# TG 20:4_34:1

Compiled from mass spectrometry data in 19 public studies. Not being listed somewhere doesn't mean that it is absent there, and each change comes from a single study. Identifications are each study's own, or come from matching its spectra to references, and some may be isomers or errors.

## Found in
- blood plasma (Homo sapiens)  4 studies
- liver (Mus musculus)  2 studies
- blood plasma (Mus musculus)  2 studies
- melanoma xenograft tumor (Homo sapiens with Mus musculus)  1 study
- blood serum (Homo sapiens)  1 study
- adipose stem cells (Homo sapiens)  1 study
- umbilical cord blood plasma (Homo sapiens)  1 study
- MCF-7 cells (Homo sapiens)  1 study
- T-47D cells (Homo sapiens)  1 study
- feces (Homo sapiens)  1 study
- A549 cells (Homo sapiens)  1 study
- T3M4 cells (Homo sapiens)  1 study
- bone marrow-derived macrophages (Mus musculus)  1 study
- liver tumor (Mus musculus)  1 study
- white adipose tissue (Myotis lucifugus)  1 study
- liver (Rattus norvegicus)  1 study

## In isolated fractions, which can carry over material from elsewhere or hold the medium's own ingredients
- SH-SY5Y cells, endolysosomes (Homo sapiens)  1 study

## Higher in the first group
- plasma of mice bearing A375 human melanoma xenografts; long-chain triglyceride ketogenic diet vs control diet: 1.8-fold (n=11)
- plasma of mice bearing WM3000 human melanoma xenografts; long-chain triglyceride ketogenic diet vs control diet: 2.8-fold (n=12)
- plasma of mice bearing WM3000 human melanoma xenografts; LCT-MCT ketogenic diet vs control diet: 3-fold (n=12)
- bone marrow-derived macrophages from male C57BL/6J mice; acetylated LDL preload vs untreated: 12-fold (n=4)
- bone marrow-derived macrophages from male C57BL/6J mice; TLR3 ligand (48 h) vs untreated: 20-fold (n=4)
- bone marrow-derived macrophages from male C57BL/6J mice; TLR4 ligand (48 h) vs untreated: 58-fold (n=4)
- bone marrow-derived macrophages from male C57BL/6J mice; TLR7 ligand (48 h) vs untreated: 2-fold (n=4); this study has 5 more such comparisons
- bone marrow-derived macrophages differentiated in culture from C57BL/6J mice; TLR3 ligand (24 h) vs untreated: 3.6-fold (n=4)
- bone marrow-derived macrophages differentiated in culture from C57BL/6J mice; TLR4 ligand (24 h) vs untreated: 3.1-fold (n=4)
- bone marrow-derived macrophages differentiated in culture from C57BL/6J mice; TLR2 ligand (48 h) vs untreated: 1.6-fold (n=4)
- bone marrow-derived macrophages differentiated in culture from C57BL/6J mice; TLR3 ligand (48 h) vs untreated: 21-fold (n=4); this study has 3 more such comparisons
- bone marrow-derived macrophages from C57BL/6J mice; TLR2 ligand (48 h) vs untreated, wild type: 1.9-fold (n=4)
- bone marrow-derived macrophages from C57BL/6J mice; TLR3 ligand (48 h) vs untreated, wild type: 11-fold (n=3)
- bone marrow-derived macrophages from C57BL/6J mice; TLR4 ligand (48 h) vs untreated, wild type: 16-fold (n=4)
- bone marrow-derived macrophages from C57BL/6J mice; TLR2 ligand (48 h) vs untreated, TRIF knockout: 1.7-fold (n=4)
- bone marrow-derived macrophages from C57BL/6J mice; TLR4 ligand (48 h) vs untreated, TRIF knockout: 3.7-fold (n=3)
- bone marrow-derived macrophages from C57BL/6J mice; TLR2 ligand (48 h) vs untreated: 2-fold (n=4)
- bone marrow-derived macrophages from C57BL/6J mice; TLR3 ligand (48 h) vs untreated: 28-fold (n=4)
- bone marrow-derived macrophages from C57BL/6J mice; TLR4 ligand (48 h) vs untreated: 20-fold (n=4)
- bone marrow-derived macrophages from C57BL/6J mice; TLR7 ligand (48 h) vs untreated: 9.4-fold (n=4); this study has 2 more such comparisons
- bone marrow-derived macrophages from C57BL/6J mice, wild-type; interferon-gamma vs untreated: 2.2-fold (n=4)
- bone marrow-derived macrophages from C57BL/6J mice, wild-type; TLR3 ligand vs untreated: 10-fold (n=4)
- bone marrow-derived macrophages from C57BL/6J mice, wild-type; TLR4 ligand vs untreated: 4.9-fold (n=4)
- bone marrow-derived macrophages from C57BL/6J mice, wild-type; TLR4 ligand plus interferon-gamma vs untreated: 28-fold (n=4); this study has 3 more such comparisons
- liver of adult male C57BL/6N mice; high fat diet vs control diet, both PBS injected: 11-fold (n=4)
- human MCF-7 breast cancer cells; giredestrant (2 days) vs DMSO: 1.7-fold (n=4)
- human MCF-7 breast cancer cells; giredestrant (7 days) vs DMSO: 3.8-fold (n=4)
- human MCF-7 breast cancer cells; giredestrant (14 days) vs DMSO: 2.9-fold (n=4)
- human MCF-7 breast cancer cells; giredestrant (1 nM, 7 days) vs DMSO: 3.7-fold (n=4)
- human MCF-7 breast cancer cells; palbociclib (200 nM, 7 days) vs DMSO: 2.4-fold (n=4)
- human MCF-7 breast cancer cells; giredestrant plus palbociclib (7 days) vs DMSO: 10-fold (n=4)
- human T-47D breast cancer cells; giredestrant (1 nM, 7 days) vs DMSO: 2.1-fold (n=4)
- human T-47D breast cancer cells; giredestrant plus palbociclib (7 days) vs DMSO: 2.3-fold (n=4)